# Cytochrome b5 type B (CYB5B) in Homo sapiens [O43169] (entries 1 to 263 of 1054)

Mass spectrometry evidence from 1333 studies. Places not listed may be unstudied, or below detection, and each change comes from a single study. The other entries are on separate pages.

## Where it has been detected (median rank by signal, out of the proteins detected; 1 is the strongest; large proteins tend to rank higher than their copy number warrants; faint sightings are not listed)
- OV231 cells: no. 33 of 7200 (1 study)
- bile duct: no. 63 of 4600 (1 study)
- adrenal gland: no. 100 of 6300 (3 studies, 78 to 470)
- iPSC-derived neural stem cells (Homo sapiens with Dengue virus): no. 54 of 1500 (1 study)
- 2-cell embryo: no. 110 of 6100 (1 study)
- A549-ACE2 cells (Homo sapiens with Severe acute respiratory syndrome-related coronavirus): no. 110 of 5700 (1 study)
- germinal vesicle oocytes: no. 120 of 6000 (1 study)
- iPSC-derived neural stem cells (Homo sapiens with Zika virus): no. 64 of 1500 (1 study)
- OV81.2 cells: no. 160 of 7200 (1 study)
- HGEK-16 gingival keratinocytes (Homo sapiens with Aggregatibacter aphrophilus with Aggregatibacter actinomycetemcomitans): no. 110 of 3300 (1 study)
- HGEK-16 gingival keratinocytes (Homo sapiens with Aggregatibacter aphrophilus): no. 120 of 3300 (1 study)
- PEO1 cells: no. 170 of 6300 (1 study)
- HGEK-16 gingival keratinocytes: no. 120 of 3100 (1 study)
- cultured adipocytes: no. 170 of 6000 (1 study)
- blastocyst: no. 170 of 5800 (1 study)
- adrenal medulla: no. 120 of 2400 (1 study)
- HGEK-16 gingival keratinocytes (Homo sapiens with Aggregatibacter actinomycetemcomitans): no. 140 of 3300 (1 study)
- HMC3 cells: no. 230 of 8100 (2 studies, 140 to 320)
- neural stem cells: no. 240 of 8400 (2 studies, 220 to 260)
- HepAD38 cells: no. 180 of 4400 (1 study)
- EBC-1 cells: no. 200 of 5000 (2 studies, 110 to 290)
- colon cancer cells: no. 230 of 6100 (1 study)
- hCMEC/D3 cells: no. 220 of 5500 (2 studies, 85 to 360)
- hepatocyte-like cells: no. 190 of 3300 (1 study)
- Huh7 cells (Homo sapiens with Dengue virus): no. 160 of 1800 (1 study)
- EGI-1 cells: no. 290 of 5800 (1 study)
- induced hepatocytes: no. 290 of 5900 (1 study)
- PSN1 cells: no. 360 of 8900 (1 study)
- double-positive cells: no. 300 of 5800 (1 study)
- AMO-1 cells: no. 300 of 5300 (1 study)
- iPSC-derived neural stem cells: no. 160 of 1500 (1 study)
- liver metastasis: no. 370 of 7000 (1 study)
- hepatic progenitor cells: no. 260 of 3400 (1 study)
- CHLA-266 cells: no. 240 of 2700 (1 study)
- hTERT-BJ-5ta fibroblasts: no. 220 of 2300 (1 study)
- neurons: no. 360 of 5800 (1 study)
- Huh7 cells: no. 420 of 7000 (12 studies, middle half 230 to 970)
- CD8+ T cell clones: no. 270 of 2800 (1 study)
- AC16 cells: no. 430 of 6500 (2 studies, 350 to 500)
- Huh7 cells (Homo sapiens with Poliovirus): no. 230 of 1800 (1 study)
- CuFi-5 cells: no. 330 of 3700 (1 study)
- glioma stem cells: no. 460 of 7000 (3 studies, 140 to 880)
- H1975 cells: no. 300 of 3000 (1 study)
- C3A cells: no. 330 of 3400 (1 study)
- HCT116 cells: no. 410 of 5100 (34 studies, middle half 230 to 940)
- HCT-15 cells: no. 440 of 5900 (2 studies, 86 to 790)
- OVCAR-8 cells: no. 450 of 6000 (3 studies, 430 to 4100)
- HepG2 cells: no. 470 of 6200 (19 studies, middle half 310 to 740)
- SK-HEP-1 cells: no. 360 of 3600 (1 study)
- patient-derived tumoroids: no. 500 of 6600 (1 study)
- BT12 cells: no. 300 of 2400 (1 study)
- Huh7 cells (Homo sapiens with Zika virus): no. 260 of 1800 (1 study)
- MIA PaCa-2 cells: no. 440 of 5100 (13 studies, middle half 390 to 1000)
- epiretinal membrane: no. 210 of 1200 (1 study)
- BeWo b30 cells: no. 410 of 4000 (1 study)
- H1944 cells: no. 340 of 2700 (1 study)
- HEK293A cells: no. 430 of 4400 (1 study)
- pluripotent stem cell-derived neurons: no. 420 of 4100 (1 study)
- patient-derived glioblastoma cells: no. 420 of 4100 (1 study)
- LS1034 cells: no. 590 of 7900 (1 study)
- amniotic fluid cells: no. 350 of 2700 (1 study)
- glioblastoma stem cells: no. 360 of 2900 (2 studies, 260 to 460)
- pancreatic cancer cell lines: no. 400 of 3500 (1 study)
- HCCLM3 cells: no. 520 of 5800 (1 study)
- OE33 cells: no. 460 of 4600 (2 studies, 330 to 600)
- right ventricle myocardium: no. 350 of 2600 (1 study)
- OVCAR-3 cells: no. 590 of 7300 (3 studies, 130 to 1200)
- NT2 cells: no. 540 of 6100 (2 studies, 490 to 600)
- A549 cells: no. 550 of 6200 (29 studies, middle half 380 to 1100)
- A549 cells (Homo sapiens with Influenza A virus): no. 580 of 7100 (4 studies, 140 to 1300)
- ML-2 cells: no. 530 of 5800 (1 study)
- iPSC-derived cardiac cells: no. 580 of 6800 (1 study)
- cytotrophoblast progenitor cells: no. 380 of 2900 (1 study)
- CA1 region of hippocampus: no. 520 of 5300 (1 study)
- epithelial cells: no. 380 of 2900 (1 study)
- HMy2.C1R cells: no. 640 of 7700 (1 study)
- A549 cells (Homo sapiens with Influenza B virus): no. 530 of 5300 (1 study)
- SW480 cells: no. 590 of 6500 (9 studies, middle half 420 to 1800)
- enteroids: no. 590 of 6300 (1 study)
- SW1463 cells: no. 690 of 8600 (1 study)
- temporal cortex: no. 510 of 4800 (2 studies, 440 to 590)
- telencephalic organoids: no. 580 of 5900 (1 study)
- HMEC-1 cells: no. 440 of 3300 (1 study)
- CD4+ CAR-T cells: no. 540 of 5100 (1 study)
- cholangiocytes: no. 670 of 7500 (1 study)
- liver sinusoidal endothelial cells: no. 640 of 6800 (1 study)
- IMR-32 cells: no. 440 of 3200 (1 study)
- cultured cancer cells: no. 710 of 8300 (1 study)
- iPSC-derived cardiomyocytes: no. 610 of 6100 (6 studies, 410 to 1200)
- LGG275 astrocytoma cells: no. 570 of 5300 (1 study)
- iPSC-derived myoblasts: no. 600 of 5700 (1 study)
- prostate tumor orthograft (Homo sapiens with Mus musculus): no. 430 of 3000 (1 study)
- Calu-3 cells: no. 690 of 7400 (2 studies, 490 to 880)
- LM3 cells: no. 580 of 5300 (1 study)
- neural progenitor cells: no. 650 of 6500 (4 studies, 320 to 1600)
- iPSC-derived midbrain dopaminergic neurons: no. 660 of 6800 (2 studies, 420 to 900)
- MDA-MB-415 cells: no. 520 of 4000 (1 study)
- SUIT-2.028 cells: no. 340 of 1700 (1 study)
- OE19 cells: no. 470 of 3200 (1 study)
- kidney organoids: no. 510 of 3800 (2 studies, 470 to 560)
- H1299 cells: no. 710 of 7300 (3 studies, 380 to 1300)
- bronchial epithelial cells (Homo sapiens with Severe acute respiratory syndrome coronavirus 2): no. 620 of 5400 (1 study)
- SQ20B cells: no. 480 of 3200 (1 study)
- microglia: no. 720 of 7200 (1 study)
- pluripotent stem cells: no. 640 of 5600 (1 study)
- prostate cancer organoids: no. 720 of 7100 (1 study)
- MOLM-13 cells: no. 750 of 7600 (2 studies, 490 to 1000)
- left ventricle myocardium: no. 450 of 2700 (2 studies, 340 to 570)
- HT-1080 cells: no. 610 of 5000 (5 studies, 430 to 2500)
- colorectal cancer organoids: no. 680 of 6200 (3 studies, 200 to 760)
- jejunal enteroids: no. 720 of 6700 (1 study)
- LS174T cells: no. 610 of 4700 (2 studies, 220 to 1000)
- MEG-01 cells: no. 760 of 7300 (2 studies, 720 to 800)
- ACH-3P cells: no. 450 of 2600 (1 study)
- muscle-tendon tissue: no. 490 of 3000 (1 study)
- MNT-1 cells: no. 690 of 5800 (2 studies, 500 to 870)
- A549-ACE2 cells (Homo sapiens with Severe acute respiratory syndrome coronavirus 2): no. 690 of 5700 (3 studies, 100 to 2100)
- iPSC-derived cardiomyocyte differentiation culture: no. 600 of 4400 (1 study)
- skin organoid epidermis: no. 770 of 7100 (1 study)
- Expi293F cells: no. 540 of 3400 (1 study)
- H460 cells: no. 640 of 4800 (2 studies, 610 to 670)
- intestinal organoid monolayers (Homo sapiens with microbial community): no. 740 of 6300 (1 study)
- perirhinal cortex: no. 650 of 4900 (1 study)
- B cells: no. 460 of 2400 (2 studies, 170 to 750)
- A549-ACE2 cells: no. 700 of 5700 (3 studies, 140 to 2200)
- bronchial epithelial cells (Homo sapiens with Severe acute respiratory syndrome-related coronavirus): no. 690 of 5400 (1 study)
- bronchial epithelial cells: no. 640 of 4600 (2 studies, 610 to 660)
- PL45 cells: no. 470 of 2500 (1 study)
- KGN cells: no. 600 of 4100 (3 studies, 510 to 930)
- RD cells: no. 830 of 7700 (2 studies, 700 to 960)
- CD8+ CAR-T cells: no. 760 of 6400 (1 study)
- type 2 skeletal muscle fibers: no. 410 of 1900 (1 study)
- CD4+ T cells: no. 830 of 7700 (3 studies, 310 to 1500)
- leukemic stem/progenitor cells: no. 840 of 7800 (1 study)
- stem cell-derived islets: no. 650 of 4700 (1 study)
- MV4-11 cells: no. 760 of 6300 (6 studies, 370 to 2100)
- pancreatic cancer cells: no. 760 of 6300 (3 studies, 65 to 1200)
- pancreatic stellate cells: no. 620 of 4200 (1 study)
- umbilical vein endothelial cells: no. 710 of 5400 (5 studies, 460 to 980)
- HCC1937 cells: no. 620 of 4100 (1 study)
- SK-N-BE(2) cells: no. 790 of 6600 (2 studies, 590 to 980)
- soleus muscle: no. 670 of 4700 (2 studies, 610 to 730)
- Calu-3 cells (Homo sapiens with Severe acute respiratory syndrome coronavirus 2): no. 840 of 7400 (4 studies, 610 to 3100)
- Kasumi-1 cells: no. 650 of 4500 (2 studies, 480 to 830)
- mobilized peripheral blood CD34+ cells: no. 890 of 8300 (1 study)
- Caco-2 cells: no. 660 of 4500 (7 studies, 170 to 3300)
- ERα-CALUX cells: no. 680 of 4700 (1 study)
- LX-2 cells: no. 850 of 7300 (2 studies, 750 to 950)
- SK-MEL-239 cells: no. 690 of 4700 (1 study)
- entorhinal cortex: no. 700 of 4800 (1 study)
- gastric cancer cell lines: no. 870 of 7500 (1 study)
- cerebral organoids: no. 740 of 5400 (7 studies, 440 to 1900)
- Jurkat cells: no. 800 of 6300 (16 studies, middle half 550 to 1100)
- type 1 skeletal muscle fibers: no. 440 of 1900 (1 study)
- colon goblet cells: no. 830 of 6800 (1 study)
- hepatic stellate cells: no. 810 of 6400 (1 study)
- HT-29 cells: no. 870 of 7100 (6 studies, 240 to 3800)
- DLD-1 cells: no. 670 of 4200 (8 studies, middle half 380 to 840)
- B-ALL cells: no. 440 of 1800 (1 study)
- Huh7 cells (Homo sapiens with MERS coronavirus): no. 860 of 6900 (1 study)
- MKN45 cells: no. 520 of 2400 (1 study)
- cardiac microtissue: no. 600 of 3300 (1 study)
- rectal cancer: no. 670 of 4000 (1 study)
- 1411H cells: no. 490 of 2100 (1 study)
- LS180 cells: no. 1100 of 11000 (1 study)
- dentate gyrus: no. 750 of 4900 (1 study)
- iPSC-derived astrocytes (Homo sapiens with JC polyomavirus): no. 940 of 7600 (1 study)
- NT2-D1 cells: no. 750 of 4800 (1 study)
- pericytes (Homo sapiens with Human immunodeficiency virus 1 with Severe acute respiratory syndrome coronavirus 2): no. 880 of 6500 (1 study)
- bone marrow: no. 680 of 3800 (2 studies, 400 to 950)
- cardiac organoids: no. 790 of 5200 (2 studies, 460 to 1100)
- skeletal muscle fibers: no. 510 of 2200 (7 studies, 200 to 1500)
- RCC4 cells: no. 870 of 6300 (1 study)
- endothelial colony forming cells: no. 1000 of 8300 (1 study)
- SU.86.86 cells: no. 980 of 7900 (1 study)
- KM12 cells: no. 810 of 5500 (2 studies, 460 to 1200)
- intracellular in epithelial cells (Pseudomonas aeruginosa with Homo sapiens): no. 710 of 4200 (1 study)
- Caki-1 cells: no. 530 of 2300 (2 studies, 310 to 750)
- pericytes (Homo sapiens with Severe acute respiratory syndrome coronavirus 2): no. 890 of 6500 (1 study)
- monocyte-derived macrophages: no. 780 of 5000 (8 studies, middle half 700 to 930)
- NCI-H2030 cells: no. 830 of 5600 (2 studies, 400 to 1300)
- AsPC-1 cells: no. 700 of 4000 (3 studies, 300 to 740)
- Huh7 xenograft tumor (Homo sapiens with Mus musculus): no. 740 of 4400 (1 study)
- liver endothelial cells: no. 1000 of 8400 (1 study)
- JSQ-3 cells: no. 640 of 3300 (1 study)
- HPAF-II cells: no. 580 of 2700 (3 studies, 350 to 590)
- intestinal epithelial cell monolayers: no. 830 of 5500 (1 study)
- proximal tubular epithelial cells: no. 900 of 6400 (1 study)
- IMR-90 cells: no. 980 of 7500 (1 study)
- right atrial appendage: no. 720 of 3900 (1 study)
- KG-1 cells: no. 890 of 6000 (1 study)
- tumor pericytes: no. 850 of 5600 (1 study)
- A375R cells: no. 860 of 5600 (1 study)
- HaCaT cells: no. 530 of 2100 (7 studies, 240 to 1700)
- tonsil: no. 820 of 5000 (1 study)
- QBI-293 cells: no. 970 of 7000 (1 study)
- U251 cells: no. 860 of 5400 (3 studies, 840 to 1100)
- pancreatic ductal adenocarcinoma xenograft (Homo sapiens with Mus musculus): no. 630 of 2800 (1 study)
- cardiac endothelial cells: no. 1100 of 8400 (1 study)
- glioblastoma cells: no. 850 of 5000 (6 studies, 400 to 2500)
- lung endothelial cells: no. 1100 of 8500 (1 study)
- OECM-1 cells: no. 990 of 6700 (1 study)
- substantia nigra: no. 850 of 4800 (3 studies, 590 to 900)
- placenta barrier model: no. 1000 of 7000 (1 study)
- H4 neuroglioma cells: no. 720 of 3500 (1 study)
- JHOC-5 cells: no. 1000 of 6900 (2 studies, 660 to 1400)
- DKFZ-BT66 cells: no. 930 of 5700 (1 study)
- SW620 cells: no. 870 of 5000 (6 studies, 430 to 2900)
- iPSC-derived podocytes: no. 720 of 3400 (1 study)
- diffuse intrinsic pontine glioma cells: no. 630 of 2600 (1 study)
- KG-1a cells: no. 960 of 6000 (1 study)
- limbal epithelial stem cells: no. 790 of 4100 (1 study)
- trophectoderm stem cells: no. 680 of 3000 (1 study)
- kidney endothelial cells: no. 1100 of 8500 (1 study)
- 22Rv1 cells: no. 890 of 5100 (8 studies, middle half 600 to 1300)
- iPSC-derived dopaminergic neurons: no. 1200 of 8800 (1 study)
- HEK293T cells: no. 930 of 5500 (39 studies, middle half 730 to 1700)
- BE(2)-C cells: no. 930 of 5400 (2 studies, 340 to 1500)
- jejunal enterocytes: no. 990 of 6200 (1 study)
- BT-20 cells: no. 980 of 6000 (2 studies, 420 to 1500)
- T24 cells: no. 960 of 5700 (3 studies, 610 to 3200)
- exocrine pancreas: no. 970 of 5800 (2 studies, 880 to 1100)
- subcutaneous adipose tissue: no. 710 of 3100 (4 studies, 320 to 920)
- granulosa cells: no. 810 of 4000 (4 studies, 390 to 1400)
- medulloblastoma tumor: no. 1200 of 8300 (1 study)
- Panc-1 cells: no. 940 of 5300 (9 studies, middle half 460 to 1200)
- monocyte-derived mature dendritic cells (Homo sapiens with Human alphaherpesvirus 1): no. 810 of 3900 (1 study)
- PNT1A cells: no. 940 of 5300 (1 study)
- gingival epithelial cells: no. 440 of 1100 (1 study)
- colon organoids: no. 750 of 3300 (3 studies, 410 to 1100)
- SK-N-BE(2) cells (Homo sapiens with Human alphaherpesvirus 3): no. 980 of 5600 (1 study)
- prostate cancer cells: no. 1200 of 8400 (2 studies, 860 to 1500)
- peripheral blood AML blasts: no. 980 of 5500 (1 study)
- NCI-H660 cells: no. 1300 of 9500 (1 study)
- interventricular septum: no. 980 of 5400 (1 study)
- OCI-AML3 cells: no. 940 of 5100 (2 studies, 600 to 1300)
- EOL-1 cells: no. 1000 of 5900 (1 study)
- melanoma tumor: no. 690 of 2700 (1 study)
- skin tumor: no. 1100 of 6500 (1 study)
- IGROV1 cells: no. 960 of 5200 (1 study)
- T-REx-293 cells: no. 1100 of 7100 (2 studies)
- SD-1 cells: no. 1000 of 5700 (1 study)
- CD8+ T cells: no. 650 of 2400 (4 studies, 94 to 970)
- MCF-7 cells: no. 920 of 4600 (28 studies, middle half 590 to 2100)
- RT-112 cells: no. 690 of 2600 (1 study)
- OCI-AML2 cells: no. 900 of 4400 (2 studies, 560 to 1200)
- Caco-2 cells (Homo sapiens with Severe acute respiratory syndrome coronavirus 2): no. 960 of 5100 (4 studies, 490 to 1500)
- urinary bladder: no. 920 of 4600 (1 study)
- U2OS cells: no. 950 of 4800 (20 studies, middle half 830 to 1600)
- ChiPS4 cells: no. 850 of 3900 (1 study)
- 143B cells: no. 920 of 4500 (1 study)
- pancreatic tumor epithelium: no. 770 of 3200 (1 study)
- RS4;11 cells: no. 1100 of 5800 (1 study)
- inner limiting membrane: no. 360 of 670 (1 study)
- MelJuSo cells: no. 990 of 5000 (2 studies, 900 to 1100)
- PLB-985 cells: no. 1100 of 5900 (1 study)
- left ventricle: no. 990 of 5000 (5 studies, 400 to 2000)
- epidermis: no. 690 of 2400 (2 studies, 460 to 930)
- ACHN cells: no. 820 of 3400 (1 study)
- EA.hy926 cells: no. 1200 of 7900 (2 studies, 570 to 1900)
- trophoblast stem cells: no. 1000 of 5200 (2 studies, 790 to 1200)
- menstrual blood-derived mesenchymal stem cells: no. 510 of 1300 (1 study)
- ABC-1 cells: no. 820 of 3300 (1 study)